# Proteins in extracellular vesicles isolated from pooled domestic cat blood plasma

Extracellular vesicles are membrane-bound particles that cells release into body fluids. They were isolated here from plasma pooled from healthy pet cats by size exclusion chromatography and analysed by label-free mass spectrometry. Size exclusion also carries over lipoproteins and abundant plasma proteins. Many cat proteins are annotated only from genome predictions, so some entries have generic names such as 'Ig lambda variable' or 'uncharacterized protein'.

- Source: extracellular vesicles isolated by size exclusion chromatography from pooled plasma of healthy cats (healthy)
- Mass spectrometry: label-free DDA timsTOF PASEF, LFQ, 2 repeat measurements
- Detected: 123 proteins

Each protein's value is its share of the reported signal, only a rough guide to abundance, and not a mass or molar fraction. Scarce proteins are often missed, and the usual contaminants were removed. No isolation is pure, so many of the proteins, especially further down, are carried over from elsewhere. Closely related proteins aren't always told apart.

| rank | gene or accession | accession | protein | amount (ppm) |
| --- | --- | --- | --- | --- |
| 1 | A0A5F5XUZ2 | A0A5F5XUZ2 | Uncharacterized protein | 69000 |
| 2 | A0A291NH74 | A0A291NH74 | IgG lambda chain constant region | 62000 |
| 3 | FGB | M3WII3 | Fibrinogen beta chain | 60000 |
| 4 | A0A291NHF5 | A0A291NHF5 | IgG constant region | 46000 |
| 5 | A0A291NH70 | A0A291NH70 | IgG lambda chain constant region | 46000 |
| 6 | FGA | M3W022 | Fibrinogen alpha chain | 41000 |
| 7 | FGG | A0A5F5XLT1 | Fibrinogen gamma chain | 40000 |
| 8 | A0A2I2UN09 | A0A2I2UN09 | Uncharacterized protein | 37000 |
| 9 | VWF | A0A5F5XRH4 | von Willebrand factor | 35000 |
| 10 | A0A291NH92 | A0A291NH92 | Ig lambda variable | 34000 |
| 11 | A0A291NGS8 | A0A291NGS8 | IgA constant region | 28000 |
| 12 | JCHAIN | M3XBL5 | Joining chain of multimeric IgA and IgM | 28000 |
| 13 | A0A291NH89 | A0A291NH89 | Ig lambda variable | 27000 |
| 14 | cd5l | A0A1E1GEW8 | CD5 antigen-like | 23000 |
| 15 | APOA1 | M3WPG6 | Apolipoprotein A1 | 22000 |
| 16 | A2M | A0A5F5Y1U9 | Alpha-2-macroglobulin | 19000 |
| 17 | A0A291NH43 | A0A291NH43 | IgG lambda chain constant region | 19000 |
| 18 | A0A291NHA0 | A0A291NHA0 | Ig lambda variable | 18000 |
| 19 | A0A291NH97 | A0A291NH97 | Ig lambda variable | 14000 |
| 20 | LOC101094346 | A0A2I2UKK1 | C4a anaphylatoxin | 14000 |
| 21 | ALB | A0A2I2U7Y0 | Albumin | 14000 |
| 22 | A0A291NHB6 | A0A291NHB6 | Ig lambda variable | 14000 |
| 23 | C1QA | M3WS63 | Complement C1q subcomponent subunit A | 13000 |
| 24 | A0A291NH71 | A0A291NH71 | Ig lambda variable | 13000 |
| 25 | LOC101080976 | A0A5F5XPF3 | Pregnancy zone protein-like | 13000 |
| 26 | A0A291NH98 | A0A291NH98 | Ig lambda variable | 12000 |
| 27 | FN1 | A0A2I2U011 | Fibronectin | 11000 |
| 28 | A0A291NH95 | A0A291NH95 | Ig lambda variable | 11000 |
| 29 | C4BPA | M3WJK3 | C4b-binding protein alpha chain | 10000 |
| 30 | APOB | A0A337SHX7 | Apolipoprotein B | 10000 |
| 31 | GPX3 | A0A2I2V5E5 | Glutathione peroxidase | 10000 |
| 32 | C1QB | A0A3B0IPC1 | Complement C1q B chain | 9900 |
| 33 | CLU | A0A5F5XGP3 | Clusterin | 9100 |
| 34 | A0A5F5XZ76 | A0A5F5XZ76 | Ig-like domain-containing protein | 8900 |
| 35 | A0A291NH16 | A0A291NH16 | Ig kappa chain | 8300 |
| 36 | A0A291NH73 | A0A291NH73 | Ig lambda variable | 8000 |
| 37 | A0A337S7U4 | A0A337S7U4 | Uncharacterized protein | 7500 |
| 38 | C1QC | A0A337SJG7 | Complement C1q C chain | 7400 |
| 39 | THBS1 | M3WF45 | Thrombospondin 1 | 6900 |
| 40 | HP | E3UTY9 | Haptoglobin | 6700 |
| 41 | C1S | M3VU81 | Complement C1s | 6400 |
| 42 | A0A5F5XL80 | A0A5F5XL80 | C3-beta-c | 6100 |
| 43 | LOC101088940 | A0A337SDE6 | Complement subcomponent C1r | 5800 |
| 44 | A0A291NH21 | A0A291NH21 | Ig kappa chain | 5100 |
| 45 | GLNC1 | A0A1K0FUL4 | Alpha-globin | 4800 |
| 46 | ITIH4 | A0A5F5XUL4 | Inter-alpha-trypsin inhibitor heavy chain 4 | 4800 |
| 47 | C5 | M3VV58 | Complement C5 | 3800 |
| 48 | LOC101098159 | M3WVZ4 | Globin A1 | 3300 |
| 49 | C8B | A0A5F5XSD1 | Complement C8 beta chain | 2800 |
| 50 | LBP | A0A5F5Y0Z4 | Lipopolysaccharide-binding protein | 2800 |
| 51 | LOC101089505 | M3X5X6 | Complement factor H | 2700 |
| 52 | PIGR | M3W5Z6 | Polymeric immunoglobulin receptor | 2600 |
| 53 | A0A291NHC5 | A0A291NHC5 | Ig lambda variable | 2600 |
| 54 | A0A291NHG6 | A0A291NHG6 | IgG constant region | 2500 |
| 55 | C9 | M3WI95 | Complement component C9 | 2400 |
| 56 | ACTA1 | A0A5F5XYS6 | Actin alpha 1, skeletal muscle | 2400 |
| 57 | SLC4A1 | M3VZM4 | Anion exchange protein | 2100 |
| 58 | A0A291NGZ6 | A0A291NGZ6 | Ig kappa chain | 2000 |
| 59 | M3X7R1 | M3X7R1 | Ig-like domain-containing protein | 1900 |
| 60 | ITIH2 | M3VU96 | Inter-alpha-trypsin inhibitor heavy chain 2 | 1900 |
| 61 | TF | M3WBQ5 | Serotransferrin | 1900 |
| 62 | A0A291NGU3 | A0A291NGU3 | IgH variable region | 1600 |
| 63 | SMIM4 | M3X1S9 | Small integral membrane protein 4 | 1600 |
| 64 | A0A291NH78 | A0A291NH78 | Ig lambda variable | 1400 |
| 65 | LOC105261197 | A0A337SVJ9 | Galectin-3-binding protein | 1300 |
| 66 | APOA4 | A0A5F5XVD0 | Apolipoprotein A-IV | 1300 |
| 67 | CD9 | A0A5F5XJR6 | Tetraspanin | 1300 |
| 68 | A0A291NGW3 | A0A291NGW3 | IgH variable region | 1200 |
| 69 | A0A337SG90 | A0A337SG90 | Ig-like domain-containing protein | 1200 |
| 70 | SERPINC1 | M3WLL8 | Antithrombin-III | 1200 |
| 71 | ANXA11 | M3XFZ3 | Annexin | 1100 |
| 72 | A0A5F5XIJ2 | A0A5F5XIJ2 | C3-beta-c | 1100 |
| 73 | F13A1 | A0A5F5XWE8 | Coagulation factor XIII A chain | 1000 |
| 74 | SERPING1 | A0A5F5Y090 | Serpin family G member 1 | 940 |
| 75 | PLG | M3X3T9 | Plasminogen | 860 |
| 76 | CFP | M3W950 | Complement factor properdin | 860 |
| 77 | ERLIN1 | M3VV12 | ER lipid raft associated 1 | 820 |
| 78 | C6 | M3WLH3 | Complement component C6 | 720 |
| 79 | GSN | A0A2I2V266 | Actin-depolymerizing factor | 720 |
| 80 | C8G | M3VUN7 | Complement C8 gamma chain | 710 |
| 81 | A1BG | M3W0W4 | Alpha-1-B glycoprotein | 710 |
| 82 | M3X891 | M3X891 | Ig-like domain-containing protein | 640 |
| 83 | TTR | M3WEV9 | Transthyretin | 640 |
| 84 | PLEK | M3WBE7 | Pleckstrin | 600 |
| 85 | GPR108 | A0A5F5XQN9 | G protein-coupled receptor 108 | 590 |
| 86 | MYH9 | A0A2I2U1C5 | Myosin heavy chain 9 | 590 |
| 87 | VTN | M3W9I5 | Vitronectin | 570 |
| 88 | ANGPTL6 | M3WBC1 | Angiopoietin like 6 | 530 |
| 89 | ECM1 | M3X2V7 | Extracellular matrix protein 1 | 520 |
| 90 | LOC109496317 | A0A5F5XZI8 | Uncharacterized LOC109496317 | 510 |
| 91 | AFM | A0A2I2U1Z3 | Afamin | 490 |
| 92 | ACTN1 | A0A5F5XDQ3 | Actinin alpha 1 | 460 |
| 93 | RAP1A | M3X4J3 | RAP1A, member of RAS oncogene family | 450 |
| 94 | MBL2 | A0A2I2UI11 | Mannose binding lectin 2 | 430 |
| 95 | SERPINA1 | M3WCX1 | Serpin family A member 1 | 430 |
| 96 | FLNA | M3X0G7 | Filamin A | 410 |
| 97 | MASP1 | M3WE59 | Mannan binding lectin serine peptidase 1 | 410 |
| 98 | TLN1 | A0A2I2V2A4 | Talin 1 | 390 |
| 99 | SERPINB10 | M3W9H4 | Serpin family B member 10 | 390 |
| 100 | A0A5F5XBY9 | A0A5F5XBY9 | Uncharacterized protein | 380 |
| 101 | PLA2G7 | M3WAT6 | Platelet-activating factor acetylhydrolase | 370 |
| 102 | VCL | M3XCV3 | Metavinculin | 370 |
| 103 | A0A291NH23 | A0A291NH23 | Ig kappa chain | 350 |
| 104 | A0A291NGS3 | A0A291NGS3 | IgA constant region | 340 |
| 105 | A0A291NGV0 | A0A291NGV0 | IgH variable region | 320 |
| 106 | TGFBI | M3WKJ1 | Transforming growth factor-beta-induced protein ig-h3 | 310 |
| 107 | LDHA | A0A337SH41 | L-lactate dehydrogenase | 290 |
| 108 | F8 | A0A5F5Y3P4 | Coagulation factor VIII | 280 |
| 109 | FBLN1 | A0A337SRF9 | Fibulin-1 | 270 |
| 110 | F13B | A0A5F5Y195 | Coagulation factor XIII B chain | 270 |
| 111 | C7 | A0A5F5XYU9 | Complement C7 | 260 |
| 112 | A0A291NHB0 | A0A291NHB0 | Ig lambda variable | 250 |
| 113 | PSMA6 | M3WV20 | Proteasome subunit alpha type | 240 |
| 114 | PON1 | M3WNF1 | Paraoxonase | 230 |
| 115 | A0A5F5Y223 | A0A5F5Y223 | Sushi domain-containing protein | 220 |
| 116 | PKM | A0A5F5XR77 | Pyruvate kinase | 200 |
| 117 | CP | A0A5F5Y324 | Ceruloplasmin | 190 |
| 118 | VASP | M3W7Q1 | Vasodilator stimulated phosphoprotein | 160 |
| 119 | ATRN | A0A337SI66 | Attractin | 120 |
| 120 | CPN2 | M3WMF1 | Carboxypeptidase N subunit 2 | 120 |
| 121 | PSMA2 | A0A2I2V2W1 | Proteasome 20S subunit alpha 2 | 94 |
| 122 | VCAM1 | M3WED4 | Vascular cell adhesion molecule 1 | 85 |
| 123 | TPM4 | A0A337SHF2 | Tropomyosin 4 | 43 |

Immunoglobulin chains, fibrinogen and von Willebrand factor dominate the top of the list, which fits plasma proteins co-isolated with the vesicles. Thrombospondin 1 and talin 1 are abundant in platelets and may come from platelet-derived vesicles. The replicates are technical repeats of one pooled sample from 20 cats, not separate animals.